Subcellular localisation map of proteins in human Flp-In 293 cells expressing a mitochondrial membrane anchor control (1 to 235 of 2356)

Human Flp-In 293 cells, derived from HEK293, were induced with doxycycline to express a mitochondrial transmembrane domain on its own. This construct is the control for experiments that move Golgi vesicle tethers (golgins) onto mitochondria. Gently lysed cells were separated by successive differential ultracentrifugation steps and each fraction was quantified by tandem mass tag mass spectrometry (LOPIT-DC). Each protein was then assigned to an organelle by matching its distribution across the fractions to that of known marker proteins.

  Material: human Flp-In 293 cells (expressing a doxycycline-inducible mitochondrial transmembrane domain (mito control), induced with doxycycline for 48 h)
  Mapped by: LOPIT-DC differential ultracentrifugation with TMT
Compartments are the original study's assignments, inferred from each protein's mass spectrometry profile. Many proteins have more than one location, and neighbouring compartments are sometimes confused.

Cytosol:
AAGAB (Alpha- and gamma-adaptin-binding protein p34) [Q6PD74]; AAMDC (Mth938 domain-containing protein) [Q9H7C9]; AAMP (Angio-associated migratory cell protein) [Q13685]; AARS1 (Alanine--tRNA ligase, cytoplasmic) [P49588]; AARSD1 (Alanyl-tRNA editing protein Aarsd1) [Q9BTE6]; AASDHPPT (L-aminoadipate-semialdehyde dehydrogenase-phosphopantetheinyl transferase) [Q9NRN7]; ABRAXAS2 (BRISC complex subunit Abraxas 2) [Q15018]; ACAT2 (Acetyl-CoA acetyltransferase, cytosolic) [Q9BWD1]; ACBD7 (Acyl-CoA-binding domain-containing protein 7) [Q8N6N7]; ACO1 (Cytoplasmic aconitate hydratase) [P21399]; ACOT7 (Cytosolic acyl coenzyme A thioester hydrolase) [O00154]; ACP1 (Low molecular weight phosphotyrosine protein phosphatase) [P24666]; ADH5 (Alcohol dehydrogenase class-3) [P11766]; ADI1 (Acireductone dioxygenase) [Q9BV57]; ADK (Adenosine kinase) [P55263]; ADSS2 (Adenylosuccinate synthetase isozyme 2) [P30520]; AHSA1 (Activator of 90 kDa heat shock protein ATPase homolog 1) [O95433]; AIP (AH receptor-interacting protein) [O00170]; AK1 (Adenylate kinase isoenzyme 1) [P00568].
AK6 (Adenylate kinase isoenzyme 6) [Q9Y3D8]; AKAP12 (A-kinase anchor protein 12) [Q02952]; AKR1A1 (Aldo-keto reductase family 1 member A1) [P14550]; AKR1B1 (Aldo-keto reductase family 1 member B1) [P15121]; ALDH1A2 (Retinal dehydrogenase 2) [O94788]; ANKRD54 (Ankyrin repeat domain-containing protein 54) [Q6NXT1]; ANP32A (Acidic leucine-rich nuclear phosphoprotein 32 family member A) [P39687]; ANP32E (Acidic leucine-rich nuclear phosphoprotein 32 family member E) [Q9BTT0]; ANXA1 (Annexin A1) [P04083]; ANXA4 (Annexin A4) [P09525]: annotated in UniProt as zymogen granule membrane; ANXA5 (Annexin A5) [P08758]; ANXA7 (Annexin A7) [P20073]; APEH (Acylamino-acid-releasing enzyme) [P13798]; APIP (Methylthioribulose-1-phosphate dehydratase) [Q96GX9]; APPL1 (DCC-interacting protein 13-alpha) [Q9UKG1]; APRT (Adenine phosphoribosyltransferase) [P07741]; ARHGAP1 (Rho GTPase-activating protein 1) [Q07960]; ARHGDIA (Rho GDP-dissociation inhibitor 1) [P52565]; ARIH1 (E3 ubiquitin-protein ligase ARIH1) [Q9Y4X5].
ARIH2 (E3 ubiquitin-protein ligase ARIH2) [O95376]; ARK2N (Protein ARK2N) [Q96B23]: annotated in UniProt as nucleus; ARL2BP (ADP-ribosylation factor-like protein 2-binding protein) [Q9Y2Y0]; ARL3 (ADP-ribosylation factor-like protein 3) [P36405]; ARMC6 (Armadillo repeat-containing protein 6) [Q6NXE6]; ARMT1 (Damage-control phosphatase ARMT1) [Q9H993]; ARPIN (Arpin) [Q7Z6K5]: annotated in UniProt as cell projection and lamellipodium; ASNS (Asparagine synthetase [glutamine-hydrolyzing]) [P08243]; ATE1 (Arginyl-tRNA--protein transferase 1) [O95260]; ATG4B (Cysteine protease ATG4B) [Q9Y4P1]; ATIC (Bifunctional purine biosynthesis protein ATIC) [P31939]; ATOX1 (Copper transport protein ATOX1) [O00244]; ATXN10 (Ataxin-10) [Q9UBB4]; BCAT1 (Branched-chain-amino-acid aminotransferase, cytosolic) [P54687]; BCCIP (BRCA2 and CDKN1A-interacting protein) [Q9P287]; BCL10 (B-cell lymphoma/leukemia 10) [O95999]; BLVRA (Biliverdin reductase A) [P53004]; BLVRB (Flavin reductase (NADPH)) [P30043]; BOLA2 (BolA-like protein 2) [Q9H3K6].
BPNT1 (3'(2'),5'-bisphosphate nucleotidase 1) [O95861]; BRAF (Serine/threonine-protein kinase B-raf) [P15056]; BROX (BRO1 domain-containing protein BROX) [Q5VW32]: annotated in UniProt as nucleus; C5orf22 (UPF0489 protein C5orf22) [Q49AR2]; CA2 (Carbonic anhydrase 2) [P00918]; CAMK1 (Calcium/calmodulin-dependent protein kinase type 1) [Q14012]; CAMK1D (Calcium/calmodulin-dependent protein kinase type 1D) [Q8IU85]; CAMK4 (Calcium/calmodulin-dependent protein kinase type IV) [Q16566]; CAMKK1 (Calcium/calmodulin-dependent protein kinase kinase 1) [Q8N5S9]; CAMKK2 (Calcium/calmodulin-dependent protein kinase kinase 2) [Q96RR4]; CAND2 (Cullin-associated NEDD8-dissociated protein 2) [O75155]: annotated in UniProt as nucleus; CAPN1 (Calpain-1 catalytic subunit) [P07384]; CAPN2 (Calpain-2 catalytic subunit) [P17655]; CAPNS1 (Calpain small subunit 1) [P04632]; CARHSP1 (Calcium-regulated heat-stable protein 1) [Q9Y2V2]; CARM1 (Histone-arginine methyltransferase CARM1) [Q86X55]; CARS1 (Cysteine--tRNA ligase, cytoplasmic) [P49589]; CASP3 (Caspase-3) [P42574]; CASP7 (Caspase-7) [P55210].
CASP8 (Caspase-8) [Q14790]; CBR1 (Carbonyl reductase [NADPH] 1) [P16152]; CBR3 (Carbonyl reductase [NADPH] 3) [O75828]; CCAR2 (Cell cycle and apoptosis regulator protein 2) [Q8N163]; CDC25C (M-phase inducer phosphatase 3) [P30307]: annotated in UniProt as nucleus; CDK4 (Cyclin-dependent kinase 4) [P11802]; CDK6 (Cyclin-dependent kinase 6) [Q00534]; CDKN2A (Cyclin-dependent kinase inhibitor 2A) [P42771]; CERT1 (Ceramide transfer protein) [Q9Y5P4]; CFDP1 (Craniofacial development protein 1) [Q9UEE9]: annotated in UniProt as chromosome and centromere; CHEK2 (Serine/threonine-protein kinase Chk2) [O96017]: annotated in UniProt as nucleus and pml body; CHML (Rab proteins geranylgeranyltransferase component A 2) [P26374]; CHMP4A (Charged multivesicular body protein 4a) [Q9BY43]; CHORDC1 (Cysteine and histidine-rich domain-containing protein 1) [Q9UHD1]; CIAO1 (Probable cytosolic iron-sulfur protein assembly protein CIAO1) [O76071]; CIAO2B (Cytosolic iron-sulfur assembly component 2B) [Q9Y3D0]; CIAO3 (Cytosolic iron-sulfur assembly component 3) [Q9H6Q4]; CIAPIN1 (Anamorsin) [Q6FI81]; CIP2A (Protein CIP2A) [Q8TCG1].
CKB (Creatine kinase B-type) [P12277]; CLIC1 (Chloride intracellular channel protein 1) [O00299]; CMPK1 (UMP-CMP kinase) [P30085]; CNDP2 (Cytosolic non-specific dipeptidase) [Q96KP4]; COASY (Bifunctional coenzyme A synthase) [Q13057]; CORO7 (Coronin-7) [P57737]; COTL1 (Coactosin-like protein) [Q14019]; CPNE1 (Copine-1) [Q99829]; CPNE3 (Copine-3) [O75131]; CPPED1 (Serine/threonine-protein phosphatase CPPED1) [Q9BRF8]; CRABP2 (Cellular retinoic acid-binding protein 2) [P29373]; CRK (Adapter molecule crk) [P46108]; CRLF3 (Cytokine receptor-like factor 3) [Q8IUI8]; CTDP1 (RNA polymerase II subunit A C-terminal domain phosphatase) [Q9Y5B0]; CTH (Cystathionine gamma-lyase) [P32929]; CUL5 (Cullin-5) [Q93034]: annotated in UniProt as nucleus; CUTA (Protein CutA) [O60888]; CYB5R4 (Cytochrome b5 reductase 4) [Q7L1T6]: annotated in UniProt as endoplasmic reticulum; CYRIB (CYFIP-related Rac1 interactor B) [Q9NUQ9]: annotated in UniProt as membrane and mitochondrion.
CZIB (CXXC motif containing zinc binding protein) [Q9NWV4]; DBI (Acyl-CoA-binding protein) [P07108]: annotated in UniProt as endoplasmic reticulum and Golgi; DCAF8 (DDB1- and CUL4-associated factor 8) [Q5TAQ9]; DCK (Deoxycytidine kinase) [P27707]: annotated in UniProt as nucleus; DCPS (m7GpppX diphosphatase) [Q96C86]; DCTPP1 (dCTP pyrophosphatase 1) [Q9H773]; DDI2 (Protein DDI1 homolog 2) [Q5TDH0]; DDT (D-dopachrome decarboxylase) [P30046]; DFFA (DNA fragmentation factor subunit alpha) [O00273]; DHFR (Dihydrofolate reductase) [P00374]; DHPS (Deoxyhypusine synthase) [P49366]; DHRS11 (Dehydrogenase/reductase SDR family member 11) [Q6UWP2]: annotated in UniProt as secreted; DIAPH1 (Protein diaphanous homolog 1) [O60610]; DNPH1 (5-hydroxymethyl-dUMP N-hydrolase) [O43598]; DOHH (Deoxyhypusine hydroxylase) [Q9BU89]; DPH5 (Diphthine methyl ester synthase) [Q9H2P9]; DPP3 (Dipeptidyl peptidase 3) [Q9NY33]; DPP8 (Dipeptidyl peptidase 8) [Q6V1X1]; DUS1L (tRNA-dihydrouridine(16/17) synthase [NAD(P)(+)]-like) [Q6P1R4].
DUS3L (tRNA-dihydrouridine(47) synthase [NAD(P)(+)]-like) [Q96G46]; DUSP3 (Dual specificity protein phosphatase 3) [P51452]; DUT (Deoxyuridine 5'-triphosphate nucleotidohydrolase, mitochondrial) [P33316]: annotated in UniProt as nucleus and mitochondrion; ENOPH1 (Enolase-phosphatase E1) [Q9UHY7]; ENSA (Alpha-endosulfine) [O43768]; ESD (S-formylglutathione hydrolase) [P10768]; FABP5 (Fatty acid-binding protein 5) [Q01469]; FAF1 (FAS-associated factor 1) [Q9UNN5]: annotated in UniProt as nucleus; FAH (Fumarylacetoacetase) [P16930]; FAM169A (Soluble lamin-associated protein of 75 kDa) [Q9Y6X4]: annotated in UniProt as nucleus; FBXO22 (F-box only protein 22) [Q8NEZ5]; FBXO3 (F-box only protein 3) [Q9UK99]: annotated in UniProt as nucleus; FDPS (Farnesyl pyrophosphate synthase) [P14324]; FKBP1A (Peptidyl-prolyl cis-trans isomerase FKBP1A) [P62942]; FKBP5 (Peptidyl-prolyl cis-trans isomerase FKBP5) [Q13451]; FNTA (Protein farnesyltransferase/geranylgeranyltransferase type-1 subunit alpha) [P49354]; FTO (Alpha-ketoglutarate-dependent dioxygenase FTO) [Q9C0B1]; G6PD (Glucose-6-phosphate 1-dehydrogenase) [P11413]; GALE (UDP-glucose 4-epimerase) [Q14376].
GALK1 (Galactokinase) [P51570]; GAMT (Guanidinoacetate N-methyltransferase) [Q14353]; GAPVD1 (GTPase-activating protein and VPS9 domain-containing protein 1) [Q14C86]: annotated in UniProt as membrane and endosome; GART (Trifunctional purine biosynthetic protein adenosine-3) [P22102]; GCLC (Glutamate--cysteine ligase catalytic subunit) [P48506]; GCLM (Glutamate--cysteine ligase regulatory subunit) [P48507]; GGA1 (ADP-ribosylation factor-binding protein GGA1) [Q9UJY5]: annotated in UniProt as Golgi and endosome membrane; GGCT (Gamma-glutamylcyclotransferase) [O75223]; GGPS1 (Geranylgeranyl pyrophosphate synthase) [O95749]; GINS4 (DNA replication complex GINS protein SLD5) [Q9BRT9]; GLMN (Glomulin) [Q92990]; GLO1 (Lactoylglutathione lyase) [Q04760]; GLOD4 (Glyoxalase domain-containing protein 4) [Q9HC38]: annotated in UniProt as mitochondrion; GLRX (Glutaredoxin-1) [P35754]; GLRX3 (Glutaredoxin-3) [O76003]; GMDS (GDP-mannose 4,6 dehydratase) [O60547]; GMFB (Glia maturation factor beta) [P60983]; GMPPB (Mannose-1-phosphate guanylyltransferase catalytic subunit beta) [Q9Y5P6]; GMPR2 (GMP reductase 2) [Q9P2T1].
GNPDA1 (Glucosamine-6-phosphate deaminase 1) [P46926]; GON7 (EKC/KEOPS complex subunit GON7) [Q9BXV9]: annotated in UniProt as nucleus; GORASP2 (Golgi reassembly-stacking protein 2) [Q9H8Y8]: annotated in UniProt as Golgi and endoplasmic reticulum; GOT1 (Aspartate aminotransferase, cytoplasmic) [P17174]; GPSM1 (G-protein-signaling modulator 1) [Q86YR5]; GSN (Gelsolin) [P06396]; GSS (Glutathione synthetase) [P48637]; GSTM3 (Glutathione S-transferase Mu 3) [P21266]; GSTO1 (Glutathione S-transferase omega-1) [P78417]; HAT1 (Histone acetyltransferase type B catalytic subunit) [O14929]; HDDC2 (5'-deoxynucleotidase HDDC2) [Q7Z4H3]; HDGFL2 (Hepatoma-derived growth factor-related protein 2) [Q7Z4V5]; HEATR3 (HEAT repeat-containing protein 3) [Q7Z4Q2]; HEBP2 (Heme-binding protein 2) [Q9Y5Z4]; HECTD1 (E3 ubiquitin-protein ligase HECTD1) [Q9ULT8]; HIF1AN (Hypoxia-inducible factor 1-alpha inhibitor) [Q9NWT6]; HIKESHI (Protein Hikeshi) [Q53FT3]; HINT1 (Adenosine 5'-monophosphoramidase HINT1) [P49773]; HIRIP3 (HIRA-interacting protein 3) [Q9BW71]: annotated in UniProt as nucleus.
HMBS (Porphobilinogen deaminase) [P08397]; HMGCS1 (Hydroxymethylglutaryl-CoA synthase, cytoplasmic) [Q01581]; HPRT1 (Hypoxanthine-guanine phosphoribosyltransferase) [P00492]; HSP90AB4P (Putative heat shock protein HSP 90-beta 4) [Q58FF6]; HSPA1B (Heat shock 70 kDa protein 1B) [P0DMV9]; HSPA4 (Heat shock 70 kDa protein 4) [P34932]; HSPBP1 (Hsp70-binding protein 1) [Q9NZL4]; IDH1 (Isocitrate dehydrogenase [NADP] cytoplasmic) [O75874]; IFT27 (Intraflagellar transport protein 27 homolog) [Q9BW83]; IGBP1 (Immunoglobulin-binding protein 1) [P78318]; IMPA1 (Inositol monophosphatase 1) [P29218]; IPO11 (Importin-11) [Q9UI26]; IPO4 (Importin-4) [Q8TEX9]; IPO9 (Importin-9) [Q96P70]; IRGQ (Immunity-related GTPase family Q protein) [Q8WZA9]; ISOC1 (Isochorismatase domain-containing protein 1) [Q96CN7]; ISYNA1 (Inositol-3-phosphate synthase 1) [Q9NPH2]; ITPA (Inosine triphosphate pyrophosphatase) [Q9BY32]; ITPK1 (Inositol-tetrakisphosphate 1-kinase) [Q13572].
JMJD6 (Bifunctional arginine demethylase and lysyl-hydroxylase JMJD6) [Q6NYC1]; JPT1 (Jupiter microtubule associated homolog 1) [Q9UK76]; KBTBD6 (Kelch repeat and BTB domain-containing protein 6) [Q86V97]; KCTD12 (BTB/POZ domain-containing protein KCTD12) [Q96CX2]: annotated in UniProt as presynaptic cell membrane and postsynaptic cell membrane; KIFBP (KIF-binding protein) [Q96EK5]; KPNA3 (Importin subunit alpha-4) [O00505]; KYAT1 (Kynurenine--oxoglutarate transaminase 1) [Q16773]; LCMT1 (Leucine carboxyl methyltransferase 1) [Q9UIC8]; LDHB (L-lactate dehydrogenase B chain) [P07195]; LIG1 (DNA ligase 1) [P18858]: annotated in UniProt as nucleus; LRBA (Lipopolysaccharide-responsive and beige-like anchor protein) [P50851]: annotated in UniProt as cell membrane and endoplasmic reticulum; LTA4H (Leukotriene A-4 hydrolase) [P09960]; MAD2L1 (Mitotic spindle assembly checkpoint protein MAD2A) [Q13257]; MAP2K2 (Dual specificity mitogen-activated protein kinase kinase 2) [P36507]; MAPK14 (Mitogen-activated protein kinase 14) [Q16539]; MAPKAPK3 (MAP kinase-activated protein kinase 3) [Q16644]; MASTL (Serine/threonine-protein kinase greatwall) [Q96GX5]; MAT2A (S-adenosylmethionine synthase isoform type-2) [P31153]; MAT2B (Methionine adenosyltransferase 2 subunit beta) [Q9NZL9].
MCMBP (Mini-chromosome maintenance complex-binding protein) [Q9BTE3]: annotated in UniProt as nucleus; MDH1 (Malate dehydrogenase, cytoplasmic) [P40925]; ME1 (NADP-dependent malic enzyme) [P48163]; MEA1 (Male-enhanced antigen 1) [Q16626]; METTL1 (tRNA (guanine-N(7)-)-methyltransferase) [Q9UBP6]: annotated in UniProt as nucleus; MIEN1 (Migration and invasion enhancer 1) [Q9BRT3]; MIF (Macrophage migration inhibitory factor) [P14174].

Most assignments match textbook locations: lysosomal proteins such as LAMP1, GAA and TPP1 sit in the lysosome, Golgi glycosyltransferases such as GALNT1 and B3GALT6 in the Golgi, and proteasome and ribosome subunits in their own complexes. Classes are based on co-sedimentation, so proteins that behave like large particles or occupy several compartments can be placed by their dominant fractionation behaviour. Fractions from differential centrifugation are not pure organelles.